# gH Envelope glycoprotein H, Varicella-zoster virus

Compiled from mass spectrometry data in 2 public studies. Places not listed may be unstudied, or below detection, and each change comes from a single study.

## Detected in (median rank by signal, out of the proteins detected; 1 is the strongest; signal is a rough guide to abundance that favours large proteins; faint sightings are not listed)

- SK-N-BE(2) cells (Homo sapiens with Human alphaherpesvirus 3) [rank 120 of 5600 (1 study)]
- iPSC-derived neurons (Homo sapiens with Human alphaherpesvirus 3) [rank 3700 of 8200 (1 study)]
- iPSC-derived neurons [rank 4900 of 8000 (1 study)]

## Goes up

- VZV infection (48 h) vs uninfected — human SK-N-BE2 neuroblastoma cells — 970× (n=12)
- VZV infection (22 h) vs uninfected — human SK-N-BE2 neuroblastoma cells — 63× (n=4)
- VZV infection (30 h) vs uninfected — human SK-N-BE2 neuroblastoma cells — 80× (n=4)